Title: RPN11 (Ubiquitin carboxyl-terminal hydrolase RPN11) in Saccharomyces cerevisiae [P43588]

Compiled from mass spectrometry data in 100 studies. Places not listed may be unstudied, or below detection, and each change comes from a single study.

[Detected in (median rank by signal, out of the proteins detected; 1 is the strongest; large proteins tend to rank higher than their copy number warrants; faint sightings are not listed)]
  cultured cells | rank 620 of 2900 (89 studies, middle half 520 to 730)
  meiotic cells | rank 610 of 2600 (1 study)
  colonies | rank 840 of 2500 (1 study)

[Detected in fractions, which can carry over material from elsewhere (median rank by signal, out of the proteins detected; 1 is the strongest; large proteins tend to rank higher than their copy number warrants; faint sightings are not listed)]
  cultured cells, crude membranes | rank 660 of 3500 (1 study)
  cultured cells, soluble fraction | rank 590 of 2700 (2 studies, 540 to 640)
  cultured cells, cytosol | rank 610 of 2600 (1 study)
  cultured cells, nucleus | rank 750 of 3400 (2 studies, 720 to 780)
  cultured cells, insoluble fraction | rank 780 of 2800 (1 study)
  cultured cells, mitochondria | rank 1100 of 4100 (1 study)
  cultured cells, chromatin | rank 1200 of 4300 (2 studies, 1000 to 1400)

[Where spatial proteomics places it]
  proteasome | yeast cells

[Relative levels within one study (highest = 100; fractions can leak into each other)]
  fractions of cultured cells: whole 100, crude membranes 55, ER membranes, Rtn1 immunoisolation 22, carbonate-washed membranes 10
  fractions of cultured cells: 100 kDa filter retentate 100, 50 kDa filter retentate 55, 30 kDa filter retentate 34
  fractions of cultured cells: cytosol 100, 1,000 g pellet 58, 3,000 g pellet 48, 6,000 g pellet 39, down to 78,000 g pellet 24

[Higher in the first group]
  Saccharomyces cerevisiae chemostat cultures at dilution rate 0.2 per hour; nitrogen limitation (C/N 30) vs carbon limitation: 1.9× (n=2)
  Saccharomyces cerevisiae chemostat cultures at dilution rate 0.2 per hour; nitrogen limitation (C/N 50) vs carbon limitation: 2.9× (n=2)
  Saccharomyces cerevisiae chemostat cultures at dilution rate 0.2 per hour; nitrogen limitation (C/N 115) vs carbon limitation: 3.1× (n=2)
  Saccharomyces cerevisiae cells in culture, treated with bortezomib; heat stress 37 °C for 30 min vs 25 °C, both with bortezomib: 1.6× (n=3)
  chromatin fraction of alpha-factor G1-arrested Saccharomyces cerevisiae cells; Zeocin vs untreated, in wild-type cells: 1.4× (n=3)
  Saccharomyces cerevisiae cells; 37 °C for 60 min vs 25 °C, Hsf1-depleted Msn2/4-deleted cells: 1.9× (n=3)
  Saccharomyces cerevisiae cells; Hsf1 depletion with Msn2/Msn4 deletion vs wild type, at 37 °C for 60 min: 1.9× (n=3)
  diploid SK1 budding yeast cells; 10 h vs 0 h in sporulation medium: 1.7× (n=3)
  mitochondria isolated from Saccharomyces cerevisiae YPH499 cells; 37 °C vs 23 °C in wild type: 1.5× (n=4)

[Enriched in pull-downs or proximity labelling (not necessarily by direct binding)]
  GFP-trap pull-downs from Saccharomyces cerevisiae W303 cells; Mcm4-GFP pull-down vs untagged control, both untreated: 3.1× (n=4)
  streptavidin pull-downs from Saccharomyces cerevisiae cells overexpressing Pex3 under the TEF1 promoter, grown in YPAD with biotin; Pex3-TurboID pull-down vs control without TurboID, both with 100 µM biotin for 3 h: 8× (n=3)

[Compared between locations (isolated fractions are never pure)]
  Saccharomyces cerevisiae cells expressing Elo3 bait grown in SCD complete medium; Elo3-isolated ER membranes vs whole cell lysate: 3.7× lower (n=3)
  Saccharomyces cerevisiae cells expressing Rtn1 bait grown in SCD complete medium; Rtn1-isolated ER membranes vs whole cell lysate: 3.6× lower (n=3)

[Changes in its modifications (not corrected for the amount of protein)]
  S15 phosphorylation (P43588): Saccharomyces cerevisiae cells grown in synthetic dextrose complete medium; rapamycin for 1 h vs untreated, in npr1 deletion cells: 2.3× lower (n=3)
  T262 phosphorylation (P43588): Saccharomyces cerevisiae cells grown in SD medium; 8 days of starvation vs exponential growth, both untreated: quantified only in day 8 untreated (n=3)